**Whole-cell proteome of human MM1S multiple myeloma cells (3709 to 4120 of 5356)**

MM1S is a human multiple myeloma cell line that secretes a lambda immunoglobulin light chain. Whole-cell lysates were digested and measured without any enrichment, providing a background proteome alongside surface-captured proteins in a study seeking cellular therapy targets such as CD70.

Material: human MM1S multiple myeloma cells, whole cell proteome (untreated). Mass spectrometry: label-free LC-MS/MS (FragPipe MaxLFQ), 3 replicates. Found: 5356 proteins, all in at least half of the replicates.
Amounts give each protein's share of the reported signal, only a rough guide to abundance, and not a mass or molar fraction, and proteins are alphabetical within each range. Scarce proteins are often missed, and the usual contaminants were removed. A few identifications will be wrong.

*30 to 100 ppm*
- AAAS
- AAMDC
- ABCB10
- ABT1
- ACBD6
- ACOT8
- ADNP
- AFTPH
- AGAP2
- AGO2
- AKT2
- ALG9
- ANK3
- ANKRD54
- APBB1IP
- APTX
- ARHGAP27
- ARIH1
- ARIH2
- ASMTL
- ATG4A
- BABAM1
- BAG3
- BORCS5
- C11orf68
- C1GALT1C1
- CANT1
- CARNMT1
- CCDC93
- CCNK
- CCZ1B
- CDC16
- CDYL
- CETN3
- CHM
- CLCN7
- COG1
- COLGALT1
- COX11
- CRK
- CUTC
- DCAF13
- DCP1B
- DCTN6
- DDX20
- DDX28
- DENND10
- DERL2
- DESI2
- DGKA
- DHRS1
- DIDO1
- DMXL1
- DNAJC17
- DNASE1L1
- DOCK7
- DTD1
- ELF1
- EMC9
- EXOC1
- EXOC3
- FAM20B
- FAM210A
- FCHO1
- FDX1
- FGD4
- FGFR1OP2
- FHIT
- FLNB
- FOCAD
- FRYL
- FTH1
- GALNT3
- GEMIN2
- GGCX
- GHDC
- GNE
- GNG7
- GOLM1
- GPR180
- GSKIP
- GSTCD
- GTF3C2
- GXYLT1
- HDHD3
- HECTD1
- HERC4
- HIRIP3
- HTD2
- ICAM2
- JSRP1
- KAT7
- KDM2A
- KIF21B
- KIF23
- KXD1
- L2HGDH
- LAMTOR4
- LONP2
- LPCAT4
- LRRC41
- LRRC57
- LRRC8C
- MANEA
- MAP3K3
- MBD1
- MECP2
- MED11
- MED15
- MFSD10
- MICAL3
- MIS12
- MKLN1
- MPHOSPH8
- MRPL18
- MRPL30
- MRPS15
- MRPS33
- MTCL1
- MTMR12
- MTMR6
- MYEF2
- MYO9B
- NACC1
- NCAPH2
- NCK2
- NDC80
- NDUFB7
- NEK9
- NEO1
- NMNAT1
- NOA1
- NT5DC3
- NUDT19
- NUDT3
- ORC3
- OVCA2
- OXR1
- PARL
- PDPK1
- PEG10
- PHF6
- PNPLA8
- POU2F1
- PPCDC
- PPFIA1
- PPP2R5C
- PPP4R1
- PPP4R3B
- PRKAG1
- PRXL2A
- PSME3IP1
- PTCD1
- PURB
- QTRT1
- RAB3B
- RAB3D
- RABL6
- RDH11
- RGS14
- RHOC
- RHOT2
- RICTOR
- RINT1
- RNGTT
- RPS6KB1
- RPUSD2
- SAMD9L
- SCAF1
- SCYL3
- SERPINB1
- SH3BP5L
- SHCBP1
- SHOC2
- SIL1
- SLAIN2
- SLC26A6
- SLC29A1
- SLC39A14
- SLC7A1
- SLC9A6
- SMYD5
- SNRNP27
- SNX8
- SPATS2
- SPOUT1
- STOM
- STX16
- STX3
- SUN1
- SURF1
- TACC3
- TAMM41
- TBC1D25
- TEFM
- TELO2
- TIMM21
- TMEM11
- TP53BP1
- TPMT
- TRAPPC12
- TRIM26
- TRNT1
- TTC4
- TTI2
- TUBGCP4
- UBL5
- USP48
- VPS26C
- WAPL
- WDR81
- WTAP
- WWP2
- YIF1B
- ZCRB1
- ZNF148
- ZYX

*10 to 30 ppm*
- AARS2
- ABCB7
- ACOX3
- ACP6
- ACSL1
- ACTBL2
- ADO
- AFDN
- AGTPBP1
- AIFM2
- AMPD2
- ANKRD17
- AP3S2
- ARID2
- ATP6V0C
- AUH
- AVL9
- BBX
- BIRC6
- BPTF
- BRD2
- CARD16
- CC2D1B
- CDC34
- CDKAL1
- CENPC
- CHRAC1
- CNNM3
- CNNM4
- CYB5R4
- DDX31
- DHX33
- DMAC2
- DNAJC5
- DPCD
- DSN1
- E2F4
- EARS2
- EEF1AKMT4
- EFR3A
- EGLN1
- EIF1B
- EMC8
- ENDOD1
- EXOC8
- FADD
- FASTKD5
- FPGS
- GINS2
- GOLT1B
- GPN1
- GPN3
- HACL1
- HEBP2
- HELZ
- HEMK2
- HLA-E
- HLTF
- HOOK1
- HUS1
- ICAM1
- IFIT5
- INCENP
- INTS11
- INTS6
- IQSEC1
- IRAK1
- ITGAL
- ITGB1BP1
- ITGB5
- KBTBD8
- KIAA2013
- KIDINS220
- KNOP1
- LAPTM5
- LIPA
- LPCAT3
- LRP8
- LRRFIP2
- LSG1
- LY75
- MALSU1
- MAN1B1
- MAVS
- MBD3
- MCRIP1
- MED1
- MED23
- METTL13
- MIER1
- MITD1
- MMAB
- MOB4
- MRPS24
- MTARC2
- MTMR14
- MTRR
- MYL6B
- NCF4
- NSMCE4A
- NSUN4
- NT5C3B
- NTAN1
- NVL
- OAS1
- PACSIN2
- PAPOLA
- PDXP
- PHF10
- PIAS1
- PLA2G15
- PLK1
- PNPLA6
- POGLUT2
- POLR1D
- POLR3A
- POLR3B
- PPP1R12C
- PPP4R2
- PREPL
- PRKCD
- PRORP
- PTPN2
- RAB30
- RABEP1
- RAD1
- RALBP1
- RASA3
- RB1
- RBBP6
- RBBP9
- RBM5
- RBPJ
- RDH14
- RELCH
- RFC3
- RHBDD1
- RIDA
- RIPK1
- ROBO1
- RPP38
- RPS19BP1
- RRAS
- RRP15
- RSL24D1
- SAP30
- SCAMP4
- SCNN1B
- SELENOH
- SETD3
- SETDB1
- SIAE
- SIRT5
- SKA1
- SLBP
- SLC35B1
- SMG9
- SMYD3
- SPTLC2
- STEEP1
- STX17
- STX18
- TAF10
- TBC1D1
- TFDP1
- TFIP11
- THADA
- TIMM17B
- TJP2
- TMED3
- TMEM38B
- TMEM41B
- TNFRSF10A
- TRIM56
- TUT7
- TXNDC15
- TXNRD2
- UBR2
- UBR7
- UCKL1
- UNG
- USP19
- USP8
- VHL
- VPS37A
- VPS39
- VTI1A
- WBP2
- WDR7
- WIPI1
- YJU2
- ZBTB21
- ZC3H18
- ZNF512
- ZZEF1